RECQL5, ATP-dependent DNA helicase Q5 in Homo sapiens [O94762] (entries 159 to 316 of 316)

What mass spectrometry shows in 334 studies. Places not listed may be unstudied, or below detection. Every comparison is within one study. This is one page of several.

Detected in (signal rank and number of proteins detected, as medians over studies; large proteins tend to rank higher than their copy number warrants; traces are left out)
MV4-11 cells: no. 4500 of 7700 (2 studies, 2600 to 6400)
fibroblasts (Homo sapiens with Human betaherpesvirus 5): no. 4300 of 6900 (1 study)
ARPE-19 cells: no. 4700 of 8300 (1 study)
NB1 cells: no. 4800 of 8300 (2 studies, 3000 to 6500)
SU.86.86 cells: no. 4600 of 7900 (1 study)
LNCaP cells: no. 4600 of 7800 (2 studies, 4000 to 5200)
K029A cells: no. 4200 of 6600 (1 study)
PC-3 cells: no. 4500 of 7500 (5 studies, 4200 to 5800)
SK-MEL-2 cells: no. 4300 of 6600 (1 study)
LNCaP AI cells: no. 4300 of 6700 (1 study)
PEO1 cells: no. 4200 of 6300 (1 study)
cultured cancer cells: no. 4800 of 8300 (1 study)
GSC456 glioblastoma stem cells: no. 4400 of 7000 (1 study)
H460 cells: no. 4300 of 6500 (1 study)
HFFF2 cells: no. 4300 of 6700 (1 study)
colon cancer cells: no. 4200 of 6100 (1 study)
PANC-1 cells: no. 4800 of 8200 (2 studies, 3800 to 5900)
Ishikawa cells: no. 4500 of 6800 (1 study)
CD4+ T cells: no. 4800 of 7700 (2 studies, 4400 to 5300)
iPSC-derived cardiomyocytes: no. 5700 of 11000 (1 study)
SEM cells: no. 5000 of 8100 (1 study)
cancer cell lines: no. 4700 of 7300 (1 study)
A431 cells: no. 4900 of 7900 (1 study)
OVCAR-3 cells: no. 5200 of 8700 (2 studies, 4700 to 5600)
pancreatic tumor: no. 4900 of 7600 (1 study)
LPS141 cells: no. 4600 of 6600 (1 study)
HAP1 cells: no. 4800 of 7400 (6 studies, 400 to 5500)
EBC-1 cells: no. 4700 of 7100 (1 study)
MEG-01 cells: no. 5000 of 7400 (1 study)
QBI-293 cells: no. 4900 of 7000 (1 study)
melanoma cells: no. 5000 of 7400 (1 study)
trophectoderm-like cells: no. 5400 of 8600 (1 study)
NCI-H660 cells: no. 5800 of 9500 (1 study)
HaCaT cells: no. 5500 of 8400 (3 studies, 1400 to 5500)
fibroblasts: no. 5200 of 7500 (2 studies, 5100 to 5300)
mobilized peripheral blood CD34+ cells: no. 5500 of 8300 (1 study)
lung: no. 6000 of 9800 (2 studies, 5500 to 6500)
kidney tubular epithelial cells: no. 5800 of 9200 (1 study)
lentoid bodies: no. 5900 of 8700 (1 study)

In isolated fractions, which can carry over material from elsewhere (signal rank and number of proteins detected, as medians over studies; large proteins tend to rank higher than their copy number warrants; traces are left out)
HEK293T cells, microsomes: no. 170 of 5600 (1 study)
Jurkat cells, extracellular vesicles: no. 430 of 3600 (1 study)
Huh7 cells, nucleus: no. 1100 of 4200 (1 study)
HEK293 cells, chromatin: no. 1300 of 4500 (1 study)

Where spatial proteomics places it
nucleus: U2OS cells, NCI-H1568 cells, NCI-H1975 cells, NCI-H2009 cells, NCI-H727 cells, Flp-In 293 cells
high-density nucleosol, including ribosome: HCC827 cells, MCF7 cells, NCI-H322 cells, U251 cells

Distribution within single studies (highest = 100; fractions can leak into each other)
MCF7 cells 100, HCC70 cells 77, LCC2 cells 76, HCC1937 cells 67, down to BT-549 cells 45
MDA-MB-157 cells 100, T47D cells 95, MCF7 cells 94, HCC1143 cells 75, down to CAL-51 cells 50
HCC2157 cells 100, HCC1599 cells 82, MDA-MB-468 cells 71, MDA-MB-453 cells 61, down to BT-549 cells 44
induced pluripotent stem cells 100, embryoid bodies 90, foreskin fibroblasts 56
induced pluripotent stem cells 100, HT-29 cells 70, RKO cells 49
OCI-AML3 cells 100, SD-1 cells 90, ME-1 cells 77, SIG-M5 cells 71, down to OCI-AML2 cells 34
MOLT-14 cells 100, MOLT-13 cells 89, A3 cells 75, MOLT-16 cells 74, down to Jurkat cells 38
KYSE-270 cells 100, SU.86.86 cells 30, COR-L24 cells 12, TT cells 7
SK-N-AS cells 100, HEK293T cells 62, Jurkat cells 48, CAL-33 cells 43
HCT116 cells 100, HEK293T cells 98, U2OS cells 68, RPE1 cells 48
MIA PaCa-2 cells 100, AsPC-1 cells 99, Panc 10.05 cells 81, SW1990 cells 55, down to HPAC cells 19
fractions of HEK293T cells: microsomes 100, whole 16, SEC61b-positive ER membrane vesicles 13

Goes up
3D culture vs 2D adherent culture, control shGFP cells [human A673 Ewing sarcoma cells]: 1.4× (n=3)
EBV infection (7 days) vs uninfected [primary B cells isolated from human peripheral blood and cultured]: 1.4× (n=3)
heat shock vs control [crude chromatin fraction of human HEK293 cells]: 2.9× (n=3)
heat shock followed by recovery vs control [crude chromatin fraction of human HEK293 cells]: 2.3× (n=3)
venetoclax-azacitidine resistant subline vs parental [human HL-60 acute myeloid leukemia cells]: 2.1× (n=4)
passage 0 vs day 17 of differentiation [human induced pluripotent stem cells differentiated into keratinocytes in culture]: 1.7× (n=5)
day 7 of differentiation vs day 0 iPSCs [human Ff-I01 iPSCs differentiated into hepatocyte-like cells in 2D culture]: 1.7× (n=3)
day 9 of differentiation vs day 0 iPSCs [human Ff-I01 iPSCs differentiated into hepatocyte-like cells in 2D culture]: 1.4× (n=3)
day 11 of differentiation vs day 0 iPSCs [human Ff-I01 iPSCs differentiated into hepatocyte-like cells in 2D culture]: 1.4× (n=3)
day 13 of differentiation vs day 0 iPSCs [human Ff-I01 iPSCs differentiated into hepatocyte-like cells in 2D culture]: 1.4× (n=3)
day 17 of differentiation vs day 0 iPSCs [human Ff-I01 iPSCs differentiated into hepatocyte-like cells in 2D culture]: 2.3× (n=2)
chronic BRAF-inhibitor resistant vs parental, both DMSO-treated [human K029A melanoma cells]: 2× (n=3)
differentiation day 2 (48 h) vs proliferating myoblasts (day -1) [immortalized human KM155C25 skeletal muscle satellite cells]: 1.4× (n=3)
day 3 vs day 0 of neuronal induction, 2D culture [human ReNcell neural stem cells differentiated into neurons]: 1.3× (n=2)
H2O2 (20 min) vs untreated [chromatin fraction of human U2OS cells]: 1.5× (n=4)

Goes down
menadione vs untreated [human DU145 prostate cancer cells]: 2.6× (n=4)
embryoid body differentiation vs undifferentiated stem cells [embryoid bodies differentiated from human HS980 embryonic stem cells vs human HS980 embryonic stem cells]: 1.4× (n=3)
5 µM FRB44 vs untreated [patient-derived GNS166 glioma stem cells cultured as adherent neural stem cell cultures]: 2.5× (n=4)
CB039 (24 h) vs DMSO [human HCT-116 colon cancer cells]: 2× (n=4)
CB093 (24 h) vs DMSO [human HCT-116 colon cancer cells]: 1.8× (n=4)
indisulam (24 h) vs DMSO [human HCT116 cells]: 2.3× (n=6)
chronic heat stress 39 °C for 4 days vs 37 °C, Hsp90α knockout [human HEK293T cells]: 1.5× (n=3)
elesclomol with CuCl2 vs vehicle (DMSO) [human HT-1080 fibrosarcoma cells]: 1.3× (n=3)
replicative senescent vs proliferative [NP-40-insoluble fraction of human IMR90 lung fibroblasts]: 1.8× (n=4)
replicative senescent vs proliferative, both ATP-supplemented [NP-40-insoluble fraction of human IMR90 lung fibroblasts]: 1.8× (n=4)
Inflachromene (5 days) vs untreated [proliferative early-passage human IMR90 lung fibroblasts]: 2.2× (n=3)
DMAG-17 (3 days) vs untreated [proliferative early-passage human IMR90 lung fibroblasts]: quantified only in untreated (n=3)
Ngn2-induced neurons (18 days) vs hiPSCs [human hiPSC-derived Ngn2-induced neurons vs human hiPSCs]: 45× (n=2)
day 1 vs day 0 of neuronal differentiation [H9 human embryonic stem cells differentiating into induced neurons by NGN2 induction]: 2.4× (n=2)
day 2 vs day 0 of neuronal differentiation [H9 human embryonic stem cells differentiating into induced neurons by NGN2 induction]: 2.9× (n=2)
day 4 vs day 0 of neuronal differentiation [H9 human embryonic stem cells differentiating into induced neurons by NGN2 induction]: 3.4× (n=2)
day 6 vs day 0 of neuronal differentiation [H9 human embryonic stem cells differentiating into induced neurons by NGN2 induction]: 4.6× (n=2); this study has 3 more such comparisons
day 14 of neuronal induction vs undifferentiated iPSCs [human iPSC-derived cells carrying doxycycline-inducible NGN2, cultured feeder-free]: 4.1× (n=3)
day 17 of differentiation vs day 0 [human induced pluripotent stem cells differentiated into keratinocytes in culture]: 2.2× (n=5)
day 3 of neuronal differentiation vs undifferentiated iPSCs [human KOLF2.1J iPSCs differentiated into neurons in culture]: 1.8× (n=5)
day 7 of neuronal differentiation vs undifferentiated iPSCs [human KOLF2.1J iPSCs differentiated into neurons in culture]: 4.3× (n=5)
day 10 of neuronal differentiation vs undifferentiated iPSCs [human KOLF2.1J iPSCs differentiated into neurons in culture]: 4.4× (n=5)
day 14 of neuronal differentiation vs undifferentiated iPSCs [human KOLF2.1J iPSCs differentiated into neurons in culture]: 4.5× (n=5); this study has 2 more such comparisons
day 1 vs day 0 of doxycycline-induced NGN3 differentiation [human NGN3-inducible iPSC-derived neurons (NGN3m line) differentiated in culture]: 2× (n=3)
day 3 vs day 0 of doxycycline-induced NGN3 differentiation [human NGN3-inducible iPSC-derived neurons (NGN3m line) differentiated in culture]: 1.9× (n=3)
heat shock (0 h recovery) vs mock shock [NP-40-soluble proteins of human K562 cells]: 1.7× (n=3)
heat shock (1 h recovery) vs mock shock [NP-40-soluble proteins of human K562 cells]: 1.7× (n=3)
heat shock (2 h recovery) vs mock shock [NP-40-soluble proteins of human K562 cells]: 1.4× (n=3)
heat shock (3 h recovery) vs mock shock [NP-40-soluble proteins of human K562 cells]: 1.6× (n=3)
day 15 of differentiation vs day 0, wild type [human LUHMES cells differentiated towards neurons in culture]: 3.9× (n=3)
STARD7 shRNA knockdown vs control shRNA [human MCF7 breast cancer cells]: 1.6× (n=3)
tamoxifen-resistant (TAMR) vs parental, both serum-starved and unstimulated [human MCF7 breast cancer cells]: 1.6× (n=3)
palbociclib (7 days) vs DMSO, in serum-containing medium [human MDA-MB-231 breast cancer cells]: 1.7× (n=2)
palbociclib (7 days) vs DMSO, serum-free medium for the last 24 h [human MDA-MB-231 breast cancer cells]: 1.7× (n=3)
RMC-7977 (168 h) vs DMSO [human PANC-1 pancreatic cancer cells]: 1.8× (n=3)
10-fold excess cysteine vs complete medium (24 h) [human SKBR3 cells]: 1.7× (n=3)
1 nM R1881 for 28 h vs DMSO [human VCaP prostate cancer cells after 2 days in hormone-deprived medium]: 1.6× (n=3)

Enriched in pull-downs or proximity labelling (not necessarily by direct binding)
GFP-RPB1 pull-down vs blocked beads, UV-irradiated wild-type cells [GFP-Trap pull-downs from human cells expressing GFP-RPB1]: 1500× (n=4)
DHX15 pull-down vs control IgG [immunoprecipitates from cultured human cells carrying a control Renilla sgRNA]: 5× (n=3)
BirA*-ARGLU1 pull-down vs BirA* alone, both vehicle-treated [BioID streptavidin pull-downs of BirA*-ARGLU1 from human Flp-In T-REx 293 cells vs streptavidin pull-downs of BirA* control from human Flp-In T-REx 293 cells]: 450× (n=2)
BirA*-FTO pull-down vs NLS-BirA* [streptavidin BioID pull-downs from human HEK293 T-REx Flp-In cells]: 2.1× (n=4)
full-length RNPS1-TurboID vs NLS-TurboID control [streptavidin pull-downs of biotinylated proteins from human HEK293 Flp-In T-REx cells expressing FLAG-TurboID constructs]: quantified only in RNPS1 full-length (n=4)
EHMT2-BirA*Flag pull-down vs BirA*Flag alone [streptavidin pull-downs from human HEK293 cells]: quantified only in EHMT2 BioID (n=3)
eGFP-FAN1 pull-down vs parental cells without GFP-FAN1 [GFP-Trap pull-downs from nuclear-enriched extracts of human HEK293 Flp-In T-REx cells]: quantified only in eGFP-FAN1 bait (n=4)
H1.2 pull-down vs empty beads [Strep-Tactin pull-downs from human HEK293T cell lysate]: 29× (n=3)
FAM134B BiCAP pull-down vs control vector pull-down [anti-GFP BiCAP pull-downs from human HEK293T cells co-expressing V1 and V2 constructs]: quantified only in FAM134B (n=3)
anti-PCGF6 pull-down vs rabbit IgG, DMSO-treated cells [RIME pull-downs from human OCI-Ly7 lymphoma cells]: 2.3× (n=4)
Env BioID vs negative control [BioID proximity-labelled proteins from human T-REx HEK293 cells]: 5.9× (n=4)
HA-RPB3 pull-down vs untagged control pull-down [anti-HA pull-downs of the chromatin fraction from human U2OS SPT6-AID cells]: quantified only in HA-RPB3 control (n=3)
TurboID-TAp53β pull-down vs TurboID alone [streptavidin pull-downs from human U2OS Flp-In T-REx cells expressing TurboID fusions, induced with tetracycline for 24 h]: quantified only in TAp53β (n=3)
TurboID-Δ133p53β pull-down vs TurboID alone [streptavidin pull-downs from human U2OS Flp-In T-REx cells expressing TurboID fusions, induced with tetracycline for 24 h]: quantified only in Δ133p53β (n=3)
TurboID-Δ40p53α pull-down vs TurboID alone [streptavidin pull-downs from human U2OS Flp-In T-REx cells expressing TurboID fusions, induced with tetracycline for 24 h]: quantified only in Δ40p53α (n=3)

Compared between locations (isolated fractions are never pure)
nucleus vs cytosol, resting cells [Homo sapiens CD4+ T cells]: 3.4× higher (n=3)
fibroblasts vs iPSCs [Homo sapiens]: 1.8× lower (n=3)
foreskin fibroblasts vs HS980 embryonic stem cells [Homo sapiens]: 1.3× lower (n=3)
microsomes vs cell lysate [human HEK293T cells expressing cleavable epitope-tagged SEC61b]: 6.2× higher (n=3)
HT-29 cells vs iPSCs [Homo sapiens]: 1.4× lower (n=3)
nucleus vs whole cell input [human neural stem cells]: 1.7× lower (n=4)
nucleus vs cytosol [human neural stem cells]: 1.9× lower (n=4)
ductal organoids vs exocrine tissue [Homo sapiens]: 12× higher (n=2)
RKO cells vs iPSCs [Homo sapiens]: 2× lower (n=3)

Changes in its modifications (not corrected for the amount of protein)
K869 acetylation (O94762): MS-275 (3 µM, 24 h) vs untreated [human HAP1 cells]: 2.5× higher (n=3)
K869 acetylation (O94762): HDAC3 knockout with catalytically inactive HDAC3 vs wild type [human HAP1 cells]: 1.4× higher (n=3)
K869 acetylation (O94762): KANSL2 knockout vs wild type [human JJN3 multiple myeloma cells]: 2.4× lower (n=4)
S488 phosphorylation (O94762): MRTX1257 (24 h) vs DMSO [human SW837 colorectal cancer cells]: 1.5× higher (n=4)
S488 and/or S491 phosphorylation (O94762): monkeypox virus infection (12 h) vs mock [human foreskin fibroblast HFF-1 cells]: 1.8× lower (n=5)
S491 phosphorylation (O94762): MRTX1257 (24 h) vs DMSO [human MIA PaCa-2 pancreatic cancer cells]: 1.4× higher (n=4)
S491 phosphorylation (O94762): MRTX1257 (24 h) vs DMSO [human SW837 colorectal cancer cells]: 1.5× higher (n=4)
S727 phosphorylation (O94762): MRTX1257 (24 h) vs DMSO [human NCI-H358 lung cancer cells]: 1.7× lower (n=4)
S727 phosphorylation (O94762): Salmonella infection (30 min) vs uninfected [human HCT116 cells]: 1.7× lower (n=3)
S727 phosphorylation (O94762): MRTX1257 (24 h) vs DMSO [human MIA PaCa-2 pancreatic cancer cells]: 1.5× lower (n=4)
S727 phosphorylation (O94762): cisplatin for 24 h vs untreated, V5-CT45 cells [human OVCAR5 ovarian cancer cells]: 1.9× lower (n=4)
S727 phosphorylation (O94762): 8 days vs 0 min of differentiation [human pluripotent stem cells differentiating into cerebral organoids]: 1.6× lower (n=4)
S727 phosphorylation (O94762): 10 µM ALGERNON (72 h) vs untreated [human U251 glioblastoma cells]: 1.6× higher (n=4)
S774 phosphorylation (O94762): 10% serum (10 min) vs untreated [human HaCaT cells]: 2.1× lower (n=4)
S815 phosphorylation (O94762): FGF4 (1 h) vs untreated [human MCF-7 breast cancer cells]: 3.4× lower (n=3)
S815 phosphorylation (O94762): USP7 inhibitor (2 h) vs untreated [human retinal pigment epithelial cells]: 1.5× lower (n=3)
S815 phosphorylation (O94762): DYRK1B-SFB overexpression (doxycycline, 36 h) vs DYRK1B control line [human RPE1 epithelial cells]: 2.2× lower (n=2)
S815 phosphorylation (O94762): 4 days vs 0 min of differentiation [human pluripotent stem cells differentiating into cerebral organoids]: 1.9× lower (n=4)
S815 phosphorylation (O94762): 8 days vs 0 min of differentiation [human pluripotent stem cells differentiating into cerebral organoids]: 1.5× lower (n=4)
T839 phosphorylation (O94762): 10% serum (10 min) vs untreated [human cardiac myocytes (HCM) in culture]: 1.9× lower (n=4)
T839 phosphorylation (O94762): PIM3 overexpression vs control [human liver cancer cells]: 1.5× higher (n=3)
T839 phosphorylation (O94762): vvDD-IL2 vaccinia virus infection vs mock [human PANC-1 pancreatic carcinoma cells]: 1.4× lower (n=4)
T839 phosphorylation (O94762): kinase-dead DYRK1A(K188R)-SFB vs wild-type DYRK1A-SFB overexpression [human RPE-1 retinal pigment epithelial cells]: 1.9× higher (n=4)
Y723 phosphorylation (O94762): MRTX1257 (24 h) vs DMSO [human MIA PaCa-2 pancreatic cancer cells]: 1.8× lower (n=4)
Y723 phosphorylation (O94762): okadaic acid vs untreated [human retinal pigment epithelial cells]: 1.4× lower (n=3)